**Escherichia coli Dipeptide transport ATP-binding protein DppD (dppD)**

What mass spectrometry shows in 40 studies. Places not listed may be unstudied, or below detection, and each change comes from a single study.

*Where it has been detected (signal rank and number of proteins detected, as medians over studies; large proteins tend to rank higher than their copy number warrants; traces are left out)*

- biofilm; rank 560 of 2100 (2 studies, 540 to 580)
- cultured cells; rank 670 of 1800 (31 studies, middle half 530 to 1100)
- cultured cells (Escherichia coli with Piromyces finnis); rank 650 of 1600 (1 study)
- cultured cells (Escherichia coli with Escherichia phage hildybeyeler); rank 1400 of 2400 (1 study)
- cultured cells (Escherichia coli with Escherichia virus T7); rank 1700 of 2700 (1 study)

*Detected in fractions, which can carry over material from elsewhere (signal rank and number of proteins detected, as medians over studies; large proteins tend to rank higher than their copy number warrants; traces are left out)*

- cultured cells, protein aggregates; rank 200 of 2400 (1 study)
- cultured cells, membrane vesicles, gradient fraction 4; rank 260 of 2000 (1 study)
- cultured cells, membrane vesicles, gradient fraction 2; rank 180 of 760 (1 study)
- cultured cells, insoluble fraction; rank 300 of 2100 (1 study)
- cultured cells, membrane vesicles, gradient fraction 5; rank 290 of 2000 (1 study)
- cultured cells, membrane vesicles, gradient fraction 3; rank 260 of 1600 (1 study)
- cultured cells, membrane vesicles, gradient fraction 6; rank 360 of 2000 (1 study)
- cultured cells, membranes; rank 400 of 2000 (1 study)
- cultured cells, membrane vesicles, gradient fraction 7; rank 420 of 2000 (1 study)
- cultured cells, membrane vesicles, gradient fraction 11; rank 480 of 1900 (1 study)
- cultured cells, membrane vesicles, gradient fraction 8; rank 530 of 2000 (1 study)

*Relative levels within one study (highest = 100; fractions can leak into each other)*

- fractions of cultured cells: membrane vesicles, gradient fraction 4 100, membrane vesicles, gradient fraction 3 88, membrane vesicles, gradient fraction 5 82, membrane vesicles, gradient fraction 2 70, down to membrane vesicles 37
- fractions of cultured cells: Tris/Triton X-100-soluble fraction 100, Tris/SDS-soluble fraction 22

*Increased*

- norvaline added vs no addition, editing-deficient IleRS, in Escherichia coli K-12 cells: 1.5× (n=4)
- relA spoT double mutant vs wild type, in Escherichia coli MG1655 cultures grown to mid-log phase: 10× (n=3)
- hfq deletion vs wild type, in Escherichia coli K-12 MG1655 cells grown in Gutnick minimal medium and nitrogen-starved for 24 h: 1.5× (n=3)
- evolved K4Me1 vs K4e parental strain, during mevalonate production, in engineered formatotrophic Escherichia coli K4 strains carrying the mevalonate pathway plasmid: 1.6× (n=4)
- evolved K4Me2 vs K4e parental strain, during mevalonate production, in engineered formatotrophic Escherichia coli K4 strains carrying the mevalonate pathway plasmid: 3.1× (n=4)
- K4M* strain vs K4e parental strain, in engineered formatotrophic Escherichia coli K4 strains: 2× (n=3)
- evolved K4Me1 vs K4e parental strain, in engineered formatotrophic Escherichia coli K4 strains: 1.7× (n=3)
- evolved K4Me2 vs K4e parental strain, in engineered formatotrophic Escherichia coli K4 strains: 3× (n=3)
- tolC ybjP double deletion vs wild type, stationary phase, in Escherichia coli BW25113 cells grown in Mueller Hinton broth, stationary phase: 4.2× (n=3)

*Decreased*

- pta mutant vs wild type, in Escherichia coli cells: quantified only in wild type (n=3)
- periplasmic hGH production (DsbA signal peptide) vs empty vector, in Escherichia coli W3110 Δrha cells carrying a rhamnose-inducible expression vector, grown in LB: 2.6× (n=3)
- periplasmic hGH production (Hbp signal peptide) vs empty vector, in Escherichia coli W3110 Δrha cells carrying a rhamnose-inducible expression vector, grown in LB: 3.7× (n=3)
- periplasmic hGH production (OmpA signal peptide) vs empty vector, in Escherichia coli W3110 Δrha cells carrying a rhamnose-inducible expression vector, grown in LB: 1.7× (n=3)
- periplasmic hGH production (PhoA signal peptide) vs empty vector, in Escherichia coli W3110 Δrha cells carrying a rhamnose-inducible expression vector, grown in LB: 2.4× (n=3)
- fur deletion vs wild type, anaerobic growth, in uropathogenic Escherichia coli CFT073 cells grown in MOPS glucose minimal medium: 6.2× (n=3)
- fur deletion vs wild type, anaerobic growth, in Escherichia coli K-12 MG1655 cells grown in MOPS glucose minimal medium: 5.7× (n=3)
- fur deletion vs wild type, aerobic growth, in Escherichia coli K-12 MG1655 cells grown in MOPS glucose minimal medium: 6× (n=3)
- aerobic vs anaerobic growth, wild type, in Escherichia coli K-12 MG1655 cells grown in MOPS glucose minimal medium: 1.8× (n=3)
- 90 min outgrowth vs stationary phase (0 min), in Escherichia coli K-12 cells growing in LB: 2.1× (n=2)
- early stationary phase vs exponential phase, in OOPS interphase (protein-RNA adducts) from UV-cross-linked Escherichia coli K-12 DH5α cells grown in M9LB medium: 1.4× (n=3)
- lon E240K suppressor vs rnpA49 parent, both at 30 C, in Escherichia coli K-12 MG1655 cultures: 2.2× (n=2)
- lon E240K suppressor vs rnpA49 parent, both at 40 C, in Escherichia coli K-12 MG1655 cultures: 2.1× (n=2)
- glucose plus casamino acids vs glucose only, wild type, in Escherichia coli BW25113 cells grown in M9 minimal medium: 2.1× (n=3)
- glucose plus casamino acids vs glucose only, strain LY177, in Escherichia coli cells grown in M9 minimal medium: 2.3× (n=3)

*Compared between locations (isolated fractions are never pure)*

- Tris/Triton X-100-soluble fraction vs Tris-soluble fraction, in Escherichia coli K-12 MG1655 cells grown in LB to early stationary phase: quantified only in Triton-soluble (n=3)